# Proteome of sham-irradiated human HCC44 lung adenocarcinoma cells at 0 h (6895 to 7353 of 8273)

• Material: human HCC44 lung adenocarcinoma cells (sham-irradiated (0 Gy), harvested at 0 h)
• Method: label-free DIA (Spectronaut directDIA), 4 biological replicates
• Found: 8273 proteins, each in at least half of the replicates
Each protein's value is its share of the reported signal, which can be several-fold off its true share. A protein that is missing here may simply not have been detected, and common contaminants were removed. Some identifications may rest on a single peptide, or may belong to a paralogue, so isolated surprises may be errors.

6895. DVL2	3.5 ppm
6896. PPP3CB	3.5 ppm
6897. BCL2L11	3.5 ppm
6898. MAMLD1	3.5 ppm
6899. TNFRSF21	3.5 ppm
6900. ZNF629	3.5 ppm
6901. MTSS1	3.5 ppm
6902. AHDC1	3.5 ppm
6903. MEN1	3.5 ppm
6904. GAA	3.5 ppm
6905. ABHD4	3.5 ppm
6906. RBM41	3.4 ppm
6907. OGN	3.4 ppm
6908. ZBTB7B	3.4 ppm
6909. WRAP53	3.4 ppm
6910. MPLKIP	3.4 ppm
6911. TNFRSF10B	3.4 ppm
6912. POLR3E	3.4 ppm
6913. FYCO1	3.4 ppm
6914. RNF4	3.4 ppm
6915. C19orf47	3.4 ppm
6916. MBTPS1	3.4 ppm
6917. ZNF410	3.4 ppm
6918. CSRP2	3.4 ppm
6919. GALK2	3.4 ppm
6920. SNAPC1	3.4 ppm
6921. RIN3	3.4 ppm
6922. GATA6	3.4 ppm
6923. YOD1	3.4 ppm
6924. HELZ	3.4 ppm
6925. BCL9	3.4 ppm
6926. ZNF784	3.4 ppm
6927. FLI1	3.4 ppm
6928. DCAF16	3.4 ppm
6929. ALKBH3	3.4 ppm
6930. PARP16	3.4 ppm
6931. RBM23	3.4 ppm
6932. FRY	3.4 ppm
6933. ZNF106	3.4 ppm
6934. TNFAIP8	3.4 ppm
6935. USP36	3.4 ppm
6936. CENPQ	3.4 ppm
6937. PEX2	3.4 ppm
6938. CRLF3	3.4 ppm
6939. ARNT	3.3 ppm
6940. BRIP1	3.3 ppm
6941. PLVAP	3.3 ppm
6942. IFT122	3.3 ppm
6943. RALGAPA1	3.3 ppm
6944. DCAF8	3.3 ppm
6945. LPAR1	3.3 ppm
6946. MAP3K2	3.3 ppm
6947. BTN3A3	3.3 ppm
6948. MAGI3	3.3 ppm
6949. WNT7B	3.3 ppm
6950. ZBTB33	3.3 ppm
6951. TMEM129	3.3 ppm
6952. RNF8	3.3 ppm
6953. FGD6	3.3 ppm
6954. PIGN	3.3 ppm
6955. RIT1	3.3 ppm
6956. ATG12	3.3 ppm
6957. ATG2B	3.3 ppm
6958. ZNF552	3.3 ppm
6959. FNTA	3.3 ppm
6960. PTER	3.3 ppm
6961. MMAA	3.3 ppm
6962. STK36	3.3 ppm
6963. EDEM1	3.3 ppm
6964. VSIR	3.3 ppm
6965. IFT80	3.3 ppm
6966. POM121	3.3 ppm
6967. MED28	3.3 ppm
6968. ZNF280C	3.3 ppm
6969. ZDHHC12	3.3 ppm
6970. CLU	3.3 ppm
6971. SLC9B2	3.3 ppm
6972. LAT	3.3 ppm
6973. TSEN2	3.3 ppm
6974. CCDC77	3.2 ppm
6975. TAF1C	3.2 ppm
6976. RWDD1	3.2 ppm
6977. PRUNE1	3.2 ppm
6978. ATAD5	3.2 ppm
6979. RNF13	3.2 ppm
6980. APCDD1L	3.2 ppm
6981. TRIM38	3.2 ppm
6982. CRELD1	3.2 ppm
6983. TMEM268	3.2 ppm
6984. SCOC	3.2 ppm
6985. KLHDC3	3.2 ppm
6986. FTSJ1	3.2 ppm
6987. MYO6	3.2 ppm
6988. FIG4	3.2 ppm
6989. GTPBP2	3.2 ppm
6990. TRIM21	3.2 ppm
6991. TAF1	3.2 ppm
6992. MLLT3	3.2 ppm
6993. IGFBP5	3.2 ppm
6994. ZFAND5	3.2 ppm
6995. AP5Z1	3.2 ppm
6996. RNF169	3.2 ppm
6997. NUDT12	3.2 ppm
6998. IKBKG	3.2 ppm
6999. ERN1	3.2 ppm
7000. GIGYF1	3.2 ppm
7001. TNXB	3.2 ppm
7002. PPP1R16A	3.2 ppm
7003. ARHGEF26	3.2 ppm
7004. ATAT1	3.2 ppm
7005. DHRS11	3.2 ppm
7006. PSMG4	3.2 ppm
7007. EIF4EBP1	3.2 ppm
7008. PCSK9	3.2 ppm
7009. CCDC43	3.2 ppm
7010. RUSC1	3.2 ppm
7011. SERAC1	3.2 ppm
7012. CR2	3.1 ppm
7013. FAM117B	3.1 ppm
7014. ANK1	3.1 ppm
7015. SMARCA2	3.1 ppm
7016. ZFP1	3.1 ppm
7017. EMC9	3.1 ppm
7018. CDK16	3.1 ppm
7019. LARP1B	3.1 ppm
7020. AFAP1	3.1 ppm
7021. SP3	3.1 ppm
7022. WWP1	3.1 ppm
7023. ARID3A	3.1 ppm
7024. TNFAIP1	3.1 ppm
7025. ELL2	3.1 ppm
7026. PTP4A1	3.1 ppm
7027. GNAZ	3.1 ppm
7028. PTPN14	3.1 ppm
7029. TRAF4	3.1 ppm
7030. ARSK	3.1 ppm
7031. ABHD5	3.1 ppm
7032. ZBTB1	3.1 ppm
7033. RASA1	3.1 ppm
7034. ZNF768	3.1 ppm
7035. HDAC7	3.1 ppm
7036. BMP1	3.1 ppm
7037. CT83	3.1 ppm
7038. DONSON	3.1 ppm
7039. MYBL1	3.1 ppm
7040. C3orf38	3.1 ppm
7041. CLCN5	3.1 ppm
7042. TAF3	3.1 ppm
7043. ASIP	3.1 ppm
7044. ATG4B	3.1 ppm
7045. BLTP1	3.1 ppm
7046. FDX2	3.1 ppm
7047. GMIP	3.1 ppm
7048. PGAP2	3.1 ppm
7049. SNAP25	3.1 ppm
7050. RIPK2	3.1 ppm
7051. FBXW10B/FBXW10	3.1 ppm
7052. KANK1	3.1 ppm
7053. EFNB1	3.1 ppm
7054. SREBF2	3.1 ppm
7055. FBXO3	3 ppm
7056. MIS18BP1	3 ppm
7057. SUPT20H	3 ppm
7058. SOS1	3 ppm
7059. KIF20A	3 ppm
7060. HCFC2	3 ppm
7061. BMAL2	3 ppm
7062. OXLD1	3 ppm
7063. PPP1R37	3 ppm
7064. ASB6	3 ppm
7065. RASSF5	3 ppm
7066. PPP1R9B	3 ppm
7067. ZNF471	3 ppm
7068. CEP192	3 ppm
7069. KANSL3	3 ppm
7070. CRTC1	3 ppm
7071. ZNF618	3 ppm
7072. BMPR1A	3 ppm
7073. FERRY3	3 ppm
7074. FAM20C	3 ppm
7075. NFATC3	3 ppm
7076. MIF4GD	3 ppm
7077. MAPK9	3 ppm
7078. TTF1	3 ppm
7079. CACUL1	3 ppm
7080. ALPK3	3 ppm
7081. APOBEC3F	3 ppm
7082. ZDHHC8	3 ppm
7083. PAN2	3 ppm
7084. DOCK6	3 ppm
7085. DLG3	3 ppm
7086. GNB1L	3 ppm
7087. SKA2	3 ppm
7088. MCRS1	3 ppm
7089. MLLT11	2.9 ppm
7090. RFX7	2.9 ppm
7091. CCDC28A	2.9 ppm
7092. ZNF121	2.9 ppm
7093. TBC1D2	2.9 ppm
7094. RNF123	2.9 ppm
7095. METTL4	2.9 ppm
7096. RBM15B	2.9 ppm
7097. DGKD	2.9 ppm
7098. GFOD1	2.9 ppm
7099. HSF1	2.9 ppm
7100. HYDIN	2.9 ppm
7101. ABL2	2.9 ppm
7102. MEGF8	2.9 ppm
7103. ARIH2	2.9 ppm
7104. MITF	2.9 ppm
7105. SYF2	2.9 ppm
7106. HJURP	2.9 ppm
7107. MASTL	2.9 ppm
7108. ZNF532	2.9 ppm
7109. AP5B1	2.9 ppm
7110. PMEPA1	2.9 ppm
7111. TRIM65	2.9 ppm
7112. WDR19	2.9 ppm
7113. TET2	2.9 ppm
7114. EAPP	2.9 ppm
7115. ARB2A	2.9 ppm
7116. UNK	2.9 ppm
7117. RFWD3	2.9 ppm
7118. ZBED5	2.9 ppm
7119. MTMR10	2.9 ppm
7120. CYSRT1	2.9 ppm
7121. SLC36A1	2.9 ppm
7122. PAXIP1	2.9 ppm
7123. OR2T11	2.9 ppm
7124. TSEN54	2.9 ppm
7125. COA8	2.9 ppm
7126. IRAK4	2.9 ppm
7127. ARMC9	2.9 ppm
7128. FYN	2.9 ppm
7129. NOCT	2.9 ppm
7130. KANSL1	2.9 ppm
7131. MOB2	2.8 ppm
7132. KLF10	2.8 ppm
7133. MLLT6	2.8 ppm
7134. TRAFD1	2.8 ppm
7135. SPICE1	2.8 ppm
7136. TMEM53	2.8 ppm
7137. ZNF746/ZNF783/ZNF767P	2.8 ppm
7138. ZNF512	2.8 ppm
7139. DEFA1/DEFA3	2.8 ppm
7140. BCAS3	2.8 ppm
7141. EVI5	2.8 ppm
7142. TRERF1	2.8 ppm
7143. SPATA20	2.8 ppm
7144. HEATR5A	2.8 ppm
7145. TTYH2	2.8 ppm
7146. TBCK	2.8 ppm
7147. SNX29	2.8 ppm
7148. TIGAR	2.8 ppm
7149. C5orf24	2.8 ppm
7150. C9orf40	2.8 ppm
7151. CEP170B	2.8 ppm
7152. ARHGEF10	2.8 ppm
7153. LDB1	2.8 ppm
7154. CD14	2.8 ppm
7155. EIF2AK1	2.8 ppm
7156. STK32C	2.8 ppm
7157. ADCY6	2.8 ppm
7158. POLR3B	2.8 ppm
7159. SIRT7	2.8 ppm
7160. NARF	2.8 ppm
7161. PSD3	2.8 ppm
7162. GAN	2.8 ppm
7163. SAV1	2.8 ppm
7164. KLHL7	2.8 ppm
7165. MR1	2.8 ppm
7166. FBXO45	2.8 ppm
7167. CNEP1R1	2.8 ppm
7168. VWF	2.8 ppm
7169. UBXN8	2.8 ppm
7170. PCDHGA11	2.8 ppm
7171. CREB3L2	2.8 ppm
7172. PRR14L	2.8 ppm
7173. MTR	2.8 ppm
7174. COL4A5	2.8 ppm
7175. PLEKHA6	2.8 ppm
7176. PLEKHA3	2.8 ppm
7177. CASZ1	2.8 ppm
7178. WDR24	2.8 ppm
7179. PRR27	2.8 ppm
7180. PLEKHF2	2.7 ppm
7181. PDPK1	2.7 ppm
7182. MEA1	2.7 ppm
7183. CPZ	2.7 ppm
7184. EPC2	2.7 ppm
7185. SBF1	2.7 ppm
7186. GGPS1	2.7 ppm
7187. BRF1	2.7 ppm
7188. FAM114A1	2.7 ppm
7189. SH2D2A	2.7 ppm
7190. CSF1	2.7 ppm
7191. NPM3	2.7 ppm
7192. BARGIN	2.7 ppm
7193. GREM1	2.7 ppm
7194. PTEN	2.7 ppm
7195. MFHAS1	2.7 ppm
7196. STK17A	2.7 ppm
7197. ICAM5	2.7 ppm
7198. PTPN3	2.7 ppm
7199. ALKBH4	2.7 ppm
7200. KXD1	2.7 ppm
7201. PAGR1	2.7 ppm
7202. FAS	2.7 ppm
7203. POLE2	2.7 ppm
7204. CHD2	2.7 ppm
7205. IFT20	2.7 ppm
7206. ANKRD54	2.7 ppm
7207. TGS1	2.7 ppm
7208. ATF7	2.7 ppm
7209. CRAMP1	2.7 ppm
7210. HAUS1	2.7 ppm
7211. NME2P1	2.7 ppm
7212. B3GNT3	2.7 ppm
7213. MBD4	2.7 ppm
7214. TFE3	2.7 ppm
7215. WDR73	2.7 ppm
7216. STK39	2.7 ppm
7217. DYNC2LI1	2.7 ppm
7218. MED13L	2.7 ppm
7219. ERF	2.7 ppm
7220. ZNF644	2.7 ppm
7221. DGCR2	2.6 ppm
7222. ISG20L2	2.6 ppm
7223. SSBP2	2.6 ppm
7224. APBB1IP	2.6 ppm
7225. ING1	2.6 ppm
7226. FZR1	2.6 ppm
7227. APIP	2.6 ppm
7228. PNPLA2	2.6 ppm
7229. GAS2L1	2.6 ppm
7230. COX6A1	2.6 ppm
7231. CDC45	2.6 ppm
7232. JPH1	2.6 ppm
7233. HERC5	2.6 ppm
7234. TSTD1	2.6 ppm
7235. PANK2	2.6 ppm
7236. IL18	2.6 ppm
7237. KDM6A	2.6 ppm
7238. HES1	2.6 ppm
7239. EEF1AKMT1	2.6 ppm
7240. C18orf32	2.6 ppm
7241. TRPA1	2.6 ppm
7242. MB	2.6 ppm
7243. RNF31	2.6 ppm
7244. KBTBD2	2.6 ppm
7245. JCHAIN	2.6 ppm
7246. KIF15	2.6 ppm
7247. ANKRD50	2.6 ppm
7248. TCEA2	2.6 ppm
7249. UBR2	2.6 ppm
7250. ZBTB2	2.6 ppm
7251. TDP1	2.6 ppm
7252. LPL	2.6 ppm
7253. PAQR7	2.6 ppm
7254. SLC15A3	2.6 ppm
7255. UBA7	2.6 ppm
7256. DCP1B	2.6 ppm
7257. MSL3	2.6 ppm
7258. PPARG	2.6 ppm
7259. GPALPP1	2.6 ppm
7260. TTI2	2.6 ppm
7261. TTPAL	2.6 ppm
7262. ADGRA3	2.6 ppm
7263. NCR3LG1	2.6 ppm
7264. PHIP	2.5 ppm
7265. CUEDC1	2.5 ppm
7266. SGCB	2.5 ppm
7267. KIF13A	2.5 ppm
7268. CENPS	2.5 ppm
7269. BLTP3B	2.5 ppm
7270. PPP1R14A	2.5 ppm
7271. ARMC5	2.5 ppm
7272. CHKA	2.5 ppm
7273. DYNLT3	2.5 ppm
7274. MAML2	2.5 ppm
7275. ADA2	2.5 ppm
7276. ARK2N	2.5 ppm
7277. ANKRD28	2.5 ppm
7278. PAAT	2.5 ppm
7279. BTBD2	2.5 ppm
7280. FLRT2	2.5 ppm
7281. ALMS1	2.5 ppm
7282. TBPL1	2.5 ppm
7283. CHD6	2.5 ppm
7284. DMXL2	2.5 ppm
7285. COMMD6	2.5 ppm
7286. KCNK6	2.5 ppm
7287. FOXJ2	2.5 ppm
7288. CHMP4A	2.5 ppm
7289. MT1X	2.5 ppm
7290. ANGEL1	2.5 ppm
7291. DPH7	2.5 ppm
7292. BTD	2.5 ppm
7293. PHAF1	2.5 ppm
7294. PSRC1	2.5 ppm
7295. PBX1	2.5 ppm
7296. CES1P1	2.5 ppm
7297. MROH1	2.5 ppm
7298. RNF26	2.5 ppm
7299. FUNDC1	2.5 ppm
7300. TINF2	2.5 ppm
7301. USP30	2.5 ppm
7302. CEP83	2.5 ppm
7303. CSGALNACT1	2.5 ppm
7304. KDM4A	2.5 ppm
7305. TSC1	2.5 ppm
7306. POLK	2.4 ppm
7307. PRKAG2	2.4 ppm
7308. THAP4	2.4 ppm
7309. ZMYM1	2.4 ppm
7310. GTF2E1	2.4 ppm
7311. ING3	2.4 ppm
7312. IDUA	2.4 ppm
7313. ABCC6	2.4 ppm
7314. IP6K1	2.4 ppm
7315. GLT8D2	2.4 ppm
7316. HASPIN	2.4 ppm
7317. TNFRSF10D	2.4 ppm
7318. IFT81	2.4 ppm
7319. ARHGAP29	2.4 ppm
7320. SH3BP1	2.4 ppm
7321. SINHCAF	2.4 ppm
7322. INPP4A	2.4 ppm
7323. ZNF562	2.4 ppm
7324. ZFAND2B	2.4 ppm
7325. PHF21A	2.4 ppm
7326. PHLPP1	2.4 ppm
7327. APPL2	2.4 ppm
7328. SLC16A6	2.4 ppm
7329. RIMOC1	2.4 ppm
7330. BLTP3A	2.4 ppm
7331. KIFAP3	2.4 ppm
7332. EPPK1	2.4 ppm
7333. IRS2	2.4 ppm
7334. TYW3	2.4 ppm
7335. RFXANK	2.4 ppm
7336. ANKRD13A	2.4 ppm
7337. RIOK2	2.4 ppm
7338. WDR64	2.4 ppm
7339. TAF1A	2.4 ppm
7340. BCORL1	2.4 ppm
7341. ELP6	2.4 ppm
7342. MSRA	2.4 ppm
7343. BRCA2	2.4 ppm
7344. ABCA3	2.4 ppm
7345. RNPC3	2.4 ppm
7346. TULP3	2.4 ppm
7347. PAG1	2.4 ppm
7348. UBOX5	2.4 ppm
7349. CLEC11A	2.3 ppm
7350. CC2D2A	2.3 ppm
7351. CAMSAP3	2.3 ppm
7352. SIPA1L2	2.3 ppm
7353. FBF1	2.3 ppm